ACAD8, Isobutyryl-CoA dehydrogenase, mitochondrial in Homo sapiens [Q9UKU7] (entries 1 to 293 of 586)

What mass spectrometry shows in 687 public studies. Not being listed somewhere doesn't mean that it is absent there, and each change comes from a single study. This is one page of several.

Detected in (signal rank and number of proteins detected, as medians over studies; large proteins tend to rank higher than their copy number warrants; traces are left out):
* interventricular septum: no. 480 of 5400 (1 study)
* occipital artery: no. 540 of 4200 (1 study)
* thyroid: no. 410 of 2200 (1 study)
* kidney tubules: no. 630 of 5000 (1 study)
* EBC-1 cells: no. 800 of 7100 (1 study)
* kidney tubulointerstitium: no. 840 of 6800 (1 study)
* temporal artery: no. 680 of 4200 (1 study)
* left atrium: no. 770 of 5300 (1 study)
* right atrium: no. 790 of 5200 (2 studies, 690 to 890)
* myocardium: no. 580 of 2800 (1 study)
* prostate cancer organoids: no. 960 of 7100 (1 study)
* pheochromocytoma cells: no. 700 of 3600 (1 study)
* left ventricle: no. 890 of 5000 (5 studies, 620 to 1600)
* kidney cortex: no. 880 of 4600 (2 studies, 580 to 1200)
* skin tumor: no. 1100 of 6500 (1 study)
* left ventricle myocardium: no. 720 of 2700 (2 studies, 390 to 1100)
* kidney: no. 770 of 3000 (9 studies, middle half 610 to 1100)
* heart: no. 840 of 3500 (4 studies, 630 to 920)
* retinal pigment epithelium: no. 1300 of 7100 (1 study)
* right atrial appendage: no. 960 of 3900 (1 study)
* primary hepatocytes: no. 1100 of 5400 (2 studies, 760 to 1500)
* thyroid gland: no. 1000 of 4100 (2 studies, 890 to 1200)
* middle temporal gyrus: no. 930 of 3200 (1 study)
* heart left ventricle: no. 910 of 3100 (5 studies, 770 to 1300)
* iPSC-derived neurons: no. 1400 of 6900 (5 studies, 1200 to 2900)
* honeycomb cyst airway: no. 980 of 3500 (1 study)
* differentiated neurons: no. 940 of 3200 (1 study)
* D283 Med cells: no. 1700 of 9600 (1 study)
* sensorimotor cortex: no. 980 of 3200 (1 study)
* prefrontal cortex: no. 1600 of 8500 (1 study)
* B cells: no. 1200 of 4900 (2 studies, 1000 to 1400)
* cardiac organoids: no. 1300 of 5200 (2 studies, 880 to 1700)
* iPSC-derived cardioids: no. 1200 of 4600 (1 study)
* sperm: no. 1100 of 3300 (8 studies, middle half 950 to 1500)
* MO3.13 cells: no. 760 of 1600 (1 study)
* iPSC-derived cardiomyocytes: no. 1500 of 6000 (7 studies, 990 to 2200)
* ABC-1 cells: no. 1100 of 3300 (1 study)
* thoracic aorta: no. 1600 of 6800 (1 study)
* induced neurons: no. 1500 of 5900 (5 studies, 920 to 2200)
* 2-cell embryo: no. 1500 of 6100 (1 study)
* iPSC-derived dopaminergic neurons: no. 1900 of 8800 (1 study)
* oocytes: no. 890 of 1900 (1 study)
* soleus muscle: no. 1400 of 4700 (2 studies, 640 to 2100)
* CD4+CCR6+ T cells: no. 1500 of 5000 (1 study)
* tubulointerstitium: no. 740 of 1300 (1 study)
* jejunal enterocytes: no. 1600 of 6200 (1 study)
* prostate: no. 1400 of 4700 (2 studies, 850 to 2000)
* germinal vesicle oocytes: no. 1600 of 6000 (1 study)
* small airway: no. 1100 of 2600 (1 study)
* PSN1 cells: no. 2000 of 8900 (1 study)
* HepaRG cells: no. 1000 of 2400 (1 study)
* KM12C cells: no. 1800 of 6800 (1 study)
* proximal tubular epithelial cells: no. 1700 of 6400 (1 study)
* iPSC-derived midbrain progenitor cells: no. 1700 of 6700 (1 study)
* medulloblastoma tumor: no. 2000 of 8300 (1 study)
* SW1463 cells: no. 2000 of 8600 (1 study)
* NCI-H929 cells: no. 2000 of 8500 (1 study)
* adipocytes: no. 1300 of 3700 (2 studies, 1100 to 1500)
* right ventricle myocardium: no. 1100 of 2600 (1 study)
* skeletal muscle fibers: no. 1000 of 2200 (5 studies, 760 to 1300)
* cerebral cortex: no. 1600 of 5500 (5 studies, 1400 to 1900)
* bone marrow plasma cells: no. 1600 of 4900 (2 studies, 630 to 2500)
* hippocampus: no. 1400 of 4100 (4 studies, 990 to 2200)
* cardiac microtissue: no. 1300 of 3300 (1 study)
* blastocyst: no. 1700 of 5800 (1 study)
* epidermis: no. 1100 of 2400 (2 studies, 640 to 1600)
* skeletal muscle: no. 1200 of 2600 (12 studies, middle half 960 to 1300)
* brain: no. 1600 of 4700 (5 studies, 1000 to 2200)
* NCM460 cells: no. 870 of 1300 (1 study)
* iris: no. 1200 of 2800 (1 study)
* prostate tumor orthograft (Homo sapiens with Mus musculus): no. 1300 of 3000 (1 study)
* lung adenocarcinoma cells: no. 2000 of 7100 (2 studies, 1400 to 2600)
* left atrial appendage: no. 1100 of 2200 (1 study)
* valve interstitial cells: no. 2100 of 7600 (1 study)
* colon goblet cells: no. 2000 of 6800 (1 study)
* skin mast cells: no. 1300 of 2900 (1 study)
* exocrine pancreas parenchyma: no. 1900 of 5900 (1 study)
* entorhinal cortex: no. 1700 of 4800 (1 study)
* cerebellum: no. 1500 of 3700 (5 studies, 1100 to 1900)
* type 1 skeletal muscle fibers: no. 1100 of 1900 (1 study)
* iPSC-derived neural cells: no. 2200 of 8300 (1 study)
* pancreatic islets: no. 1900 of 5800 (2 studies, 1400 to 2400)
* dentate gyrus: no. 1700 of 4900 (1 study)
* medulloblastoma: no. 2200 of 7700 (2 studies, 1900 to 2500)
* ReN-derived astrocytes: no. 1200 of 2300 (1 study)
* type 2 skeletal muscle fibers: no. 1100 of 1900 (1 study)
* perirhinal cortex: no. 1800 of 4900 (1 study)
* nasal mucosa: no. 1600 of 4000 (1 study)
* dermis: no. 1300 of 2500 (2 studies, 690 to 1900)
* adipose tissue mast cells: no. 1400 of 3000 (1 study)
* transplanted colon organoids: no. 1800 of 4700 (1 study)
* synovial membrane: no. 2200 of 7000 (1 study)
* induced pluripotent stem cells: no. 2300 of 7500 (16 studies, middle half 1700 to 2900)
* temporal cortex: no. 1800 of 4800 (2 studies, 1800 to 1900)
* embryonic stem cells: no. 2200 of 7100 (6 studies, 1700 to 3100)
* iPSC-derived microglia: no. 2200 of 6700 (2 studies, 1400 to 2900)
* memory T cells: no. 2000 of 5500 (1 study)
* pancreas: no. 1800 of 4500 (5 studies, 1200 to 2000)
* glioblastoma primary cells: no. 1500 of 3200 (1 study)
* jejunal mucosa: no. 2100 of 6400 (1 study)
* N/TERT-1 keratinocytes: no. 2200 of 6900 (1 study)
* cultured adipocytes: no. 2100 of 6000 (1 study)
* CA1 region of hippocampus: no. 2000 of 5300 (1 study)
* white matter: no. 2000 of 5200 (2 studies, 1400 to 2500)
* H441 cells: no. 2400 of 7600 (3 studies, 1400 to 2700)
* olfactory bulb: no. 1500 of 3000 (2 studies, 1300 to 1700)
* lung: no. 2400 of 7300 (4 studies, 2200 to 3900)
* naive T cells: no. 2000 of 5400 (1 study)
* substantia nigra: no. 2000 of 5000 (2 studies, 1500 to 2500)
* glioblastoma cells: no. 2200 of 6400 (5 studies, 1100 to 4600)
* iPSC-derived macrophages: no. 1900 of 4500 (4 studies, 1600 to 2700)
* testis: no. 2100 of 5700 (1 study)
* LS1034 cells: no. 2500 of 7900 (1 study)
* CD34+ hematopoietic stem/progenitor cells: no. 2300 of 7000 (1 study)
* MEG-01 cells: no. 2400 of 7300 (2 studies, 1900 to 2900)
* AML cells: no. 2200 of 6000 (3 studies, 1300 to 2500)
* NCI-H660 cells: no. 2800 of 9500 (1 study)
* chronic lymphocytic leukemia cells: no. 1800 of 4000 (2 studies, 1500 to 2100)
* JJN-3 cells: no. 2600 of 8400 (1 study)
* breast tumor: no. 1900 of 4600 (3 studies, 420 to 2900)
* platelets: no. 1700 of 3500 (3 studies, 1200 to 2200)
* epithelium overlying fibroblastic foci: no. 1500 of 2500 (1 study)
* LNCaP cells: no. 2300 of 6100 (6 studies, 1300 to 3200)
* stem cell-derived cardiomyocyte aggregates: no. 1800 of 4000 (1 study)
* differentiated neural progenitor cells: no. 2300 of 5900 (1 study)
* cultured cancer cells: no. 2700 of 8300 (1 study)
* hepatocytes: no. 1800 of 3800 (6 studies, 1400 to 2300)
* liver: no. 2100 of 4800 (16 studies, middle half 1800 to 2500)
* Merkel cell carcinoma xenograft tumor (Homo sapiens with Mus musculus): no. 3100 of 11000 (1 study)
* endometrium: no. 1900 of 4000 (1 study)
* frontal cortex: no. 1900 of 3900 (4 studies, 1400 to 2200)
* tumor: no. 2400 of 6200 (1 study)
* anterior lens capsule: no. 2200 of 5500 (1 study)
* muscle-tendon tissue: no. 1700 of 3000 (1 study)
* MFM223 and MDA-MB-231 cells: no. 2500 of 6900 (1 study)
* olfactory mucosa: no. 1800 of 3300 (1 study)
* brainstem: no. 1900 of 4000 (1 study)
* OE19 cells: no. 1700 of 3200 (1 study)
* iPSC-derived midbrain dopaminergic neurons: no. 2500 of 6800 (2 studies, 2000 to 3000)
* CD8+ T cells: no. 1700 of 2900 (1 study)
* iPSC-derived astrocytes: no. 2500 of 6800 (4 studies, 1700 to 3200)
* mobilized peripheral blood CD34+ cells: no. 2800 of 8300 (1 study)
* skin: no. 2000 of 4200 (6 studies, 1200 to 2600)
* colorectal tumor: no. 3100 of 10000 (1 study)
* breast: no. 2600 of 6600 (2 studies, 2500 to 2600)
* patient-derived tumoroids: no. 2600 of 6600 (1 study)
* melanoma: no. 2700 of 7300 (3 studies, 1900 to 5100)
* KM12SM cells: no. 2600 of 6700 (1 study)
* mammary epithelial and breast cancer cell lines: no. 2100 of 4300 (1 study)
* choroid plexus organoids: no. 2500 of 6300 (1 study)
* Jurkat cells: no. 2600 of 6800 (11 studies, middle half 2500 to 3100)
* SNU-C5 cells (Homo sapiens with Escherichia coli): no. 3000 of 9100 (1 study)
* cervical squamous cell carcinoma cells: no. 2500 of 6300 (1 study)
* temporal lobe: no. 2000 of 3800 (1 study)
* lung tumor: no. 2400 of 5700 (4 studies, 2200 to 3700)
* pancreatic tumor: no. 2900 of 8200 (2 studies, 2200 to 3600)
* Purkinje cells: no. 1900 of 3400 (1 study)
* induced hepatocytes: no. 2500 of 5900 (1 study)
* LP-1 cells: no. 2900 of 8100 (1 study)
* iPSC-derived cardiac cells: no. 2700 of 6800 (1 study)
* adrenal gland: no. 2600 of 6300 (3 studies, 1800 to 2800)
* MM.1S cells: no. 2700 of 6800 (5 studies, 2400 to 3000)
* iPS cells: no. 2700 of 6700 (2 studies, 2200 to 3100)
* hepatocyte spheroids: no. 1900 of 3400 (2 studies, 1700 to 2100)
* SNU-C5 cells: no. 2900 of 8000 (1 study)
* iPSC-derived retinal pigment epithelium: no. 2800 of 7600 (1 study)
* LGG275 astrocytoma cells: no. 2400 of 5300 (1 study)
* craniopharyngioma: no. 2000 of 3600 (1 study)
* Ramos cells: no. 2700 of 6700 (2 studies, 1600 to 3800)
* SW620 cells: no. 2700 of 6700 (4 studies, 2400 to 3900)
* metastatic pancreatic ductal adenocarcinoma tumor: no. 2800 of 7000 (1 study)
* A549 cells (Homo sapiens with Influenza A virus): no. 3100 of 8800 (2 studies, 2200 to 4000)
* exocrine pancreas: no. 2500 of 5800 (2 studies, 2400 to 2700)
* CHLA-266 cells: no. 1700 of 2700 (1 study)
* ovarian tumor: no. 2900 of 7300 (3 studies, 2600 to 3100)
* granulosa cells: no. 2500 of 5700 (1 study)
* SW480 cells: no. 2900 of 7400 (6 studies, 2100 to 3600)
* cortical organoids: no. 2300 of 4900 (4 studies, 1500 to 3100)
* DAOY cells: no. 2800 of 7000 (1 study)
* meninges: no. 1700 of 2400 (1 study)
* ovarian carcinoma: no. 2300 of 4400 (1 study)
* hippocampal graft (Homo sapiens with Mus musculus): no. 3000 of 7600 (1 study)
* PEO1 cells: no. 2700 of 6300 (1 study)
* liver metastasis: no. 2900 of 7000 (1 study)
* MDA-MB-468 cells: no. 3200 of 8800 (2 studies, 3000 to 3500)
* neurons: no. 2600 of 5800 (1 study)
* occipital cortex: no. 2100 of 3800 (1 study)
* colorectal adenoma: no. 2500 of 5200 (2 studies, 1800 to 3200)
* esophagus: no. 2700 of 5900 (2 studies, 2100 to 3200)
* intermediate monocytes: no. 2200 of 4100 (1 study)
* BT-474 cells: no. 3100 of 8000 (2 studies, 2100 to 4200)
* PC-3 cells: no. 3100 of 7500 (4 studies, 2700 to 4500)
* urinary bladder: no. 2400 of 4600 (1 study)
* iPSC-derived cortical neurons: no. 2600 of 5500 (2 studies, 2200 to 3100)
* pancreatic stroma: no. 2600 of 5300 (1 study)
* skeletal muscle myotubes: no. 2100 of 3600 (1 study)
* skin organoid epidermis: no. 3000 of 7100 (1 study)
* fibroblasts (Homo sapiens with Human betaherpesvirus 5): no. 3000 of 6900 (1 study)
* H1299 cells: no. 3100 of 7500 (2 studies, 3000 to 3200)
* colon organoids: no. 3100 of 7500 (1 study)
* bronchial epithelial cells: no. 2200 of 3700 (1 study)
* H9 embryonic stem cells: no. 2400 of 4600 (1 study)
* HL-60 cells: no. 2500 of 4800 (2 studies, 2300 to 2800)
* RC-K8 cells: no. 3200 of 7800 (1 study)
* iPSC-derived endothelial cells: no. 3000 of 6700 (1 study)
* premotor cortex: no. 2200 of 3700 (1 study)
* HT-29 cells: no. 3200 of 7500 (5 studies, 2300 to 4900)
* jejunal enteroids: no. 3000 of 6700 (1 study)
* BE(2)-C cells: no. 3200 of 7400 (1 study)
* 22Rv1 cells: no. 2900 of 6300 (4 studies, 2300 to 4100)
* RKO cells: no. 3000 of 6500 (6 studies, 2000 to 4500)
* colon mucosa: no. 2500 of 4600 (2 studies, 2200 to 2800)
* double-positive cells: no. 2800 of 5800 (1 study)
* high-grade glioma: no. 2500 of 4600 (1 study)
* neutrophils: no. 2600 of 5000 (1 study)
* OPM-2 cells: no. 3400 of 8100 (1 study)
* Capan-2 cells: no. 2600 of 4900 (1 study)
* SW48 cells: no. 2200 of 3400 (1 study)
* endothelial colony forming cells: no. 3400 of 8300 (1 study)
* AML blasts: no. 2900 of 5800 (2 studies, 2200 to 3500)
* medulla oblongata: no. 2000 of 2900 (1 study)
* neuroepithelial stem cells: no. 2100 of 3200 (1 study)
* TT cells: no. 3400 of 8100 (1 study)
* blood neutrophils: no. 2400 of 4100 (6 studies, 1900 to 2700)
* iPSC-derived neuronal cells: no. 3300 of 7600 (1 study)
* MCF7-TR cells: no. 2100 of 3100 (1 study)
* Ishikawa cells: no. 3100 of 6800 (1 study)
* IMR-90 cells: no. 3300 of 7500 (1 study)
* VCaP cells: no. 3000 of 6300 (2 studies, 2800 to 3200)
* peripheral blood mononuclear cells: no. 3000 of 6100 (4 studies, 1200 to 3900)
* liver spheroids: no. 3000 of 5900 (1 study)
* pelvis bone marrow: no. 2800 of 5500 (1 study)
* iPSC-derived astrocytes (Homo sapiens with JC polyomavirus): no. 3300 of 7600 (1 study)
* MOLM-13 cells: no. 3100 of 6600 (2 studies, 1800 to 4400)
* lymphoma cell lines: no. 3700 of 9100 (1 study)
* MDA-MB-231 cells: no. 2900 of 5800 (20 studies, middle half 2300 to 3300)
* LX-2 cells: no. 3300 of 7300 (2 studies, 2500 to 4100)
* HK-2 cells: no. 2600 of 4600 (2 studies, 2400 to 2900)
* KURAMOCHI cells: no. 2800 of 5100 (1 study)
* Caco-2 cells: no. 2800 of 5200 (5 studies, 2000 to 3500)
* THP-1 macrophages (Homo sapiens with Vaccinia virus): no. 3300 of 7200 (1 study)
* cardiac endothelial cells: no. 3600 of 8400 (1 study)
* midbrain organoids: no. 3100 of 6300 (1 study)
* monocyte-derived macrophages: no. 3000 of 5800 (3 studies, 2000 to 3100)
* CD4+ T cells: no. 3500 of 7700 (2 studies, 2800 to 4100)
* ovarian clear cell carcinoma cells: no. 3100 of 6100 (1 study)
* skull bone marrow: no. 2600 of 4300 (1 study)
* gingival fibroblasts (Homo sapiens with Human alphaherpesvirus 1): no. 2800 of 5200 (1 study)
* cerebral organoids: no. 3200 of 6500 (6 studies, 1000 to 4000)
* rectal cancer: no. 2500 of 4000 (1 study)
* parietal cortex: no. 2400 of 3700 (1 study)
* liver sinusoidal endothelial cells: no. 3300 of 6800 (1 study)
* lung endothelial cells: no. 3700 of 8500 (1 study)
* SW480 and SW620 cells: no. 2400 of 3700 (1 study)
* stem cell-derived islets: no. 2800 of 4700 (1 study)
* kidney endothelial cells: no. 3700 of 8500 (1 study)
* HLE-B3 cells: no. 2800 of 4600 (1 study)
* astrocytes: no. 2800 of 4800 (2 studies, 2500 to 3100)
* foreskin fibroblasts: no. 3800 of 9000 (1 study)
* prostate cancer cells: no. 4000 of 9600 (1 study)
* blood platelets: no. 2600 of 4100 (1 study)
* nasal epithelium ALI culture (Homo sapiens with Severe acute respiratory syndrome coronavirus 2): no. 2700 of 4300 (1 study)
* BLM cells: no. 3600 of 7700 (1 study)
* fibroblasts: no. 3500 of 7200 (2 studies, 3400 to 3500)
* teratoma: no. 2400 of 3400 (1 study)
* CD4+ CAR-T cells: no. 2900 of 5100 (1 study)
* SEM cells: no. 3700 of 8100 (1 study)
* NB4 cells: no. 2600 of 3800 (1 study)
* T24 cells: no. 3600 of 7700 (2 studies, 3100 to 4200)
* nasal epithelium ALI culture: no. 2700 of 4300 (1 study)
* VL-17A cells: no. 3200 of 6100 (1 study)
* SiHa cells (Homo sapiens with Human papillomavirus type 16): no. 2600 of 3900 (1 study)
* SK-MEL-28 cells: no. 4300 of 11000 (1 study)
* pancreatic neuroendocrine neoplasm: no. 3500 of 7000 (1 study)
* HepG2 cells: no. 3600 of 7400 (14 studies, middle half 3100 to 4000)
* astrocytes (Homo sapiens with Severe acute respiratory syndrome coronavirus 2): no. 3100 of 5600 (1 study)
* mesenchymal stem cells: no. 3500 of 6900 (2 studies, 3000 to 4000)
* SK-N-BE(2)-C cells: no. 2900 of 4700 (1 study)
* acute myeloid leukemia cells: no. 2700 of 4300 (1 study)
* Calu-3 cells: no. 3600 of 7400 (2 studies, 3200 to 4000)
* ME-1 cells: no. 3200 of 5800 (1 study)
* embryoid bodies: no. 3600 of 7200 (1 study)
* KM12 cells: no. 3100 of 5500 (2 studies, 1700 to 4500)
* SK-MEL-2 cells: no. 3400 of 6600 (1 study)
* IGROV1 cells: no. 3000 of 5200 (1 study)
* LNCaP AI cells: no. 3400 of 6700 (1 study)
* liver endothelial cells: no. 3900 of 8400 (1 study)
* OCI-AML3 cells: no. 2800 of 4300 (1 study)
* HUVEC: no. 3900 of 8500 (3 studies, 3100 to 5200)
* astrocytes (Homo sapiens with Human immunodeficiency virus 1 with Severe acute respiratory syndrome coronavirus 2): no. 3200 of 5600 (1 study)
* HPAC cells: no. 3300 of 6100 (1 study)
* patient-derived glioblastoma cells: no. 2700 of 4100 (1 study)
* THP-1 macrophages: no. 3200 of 5600 (4 studies, 1500 to 3500)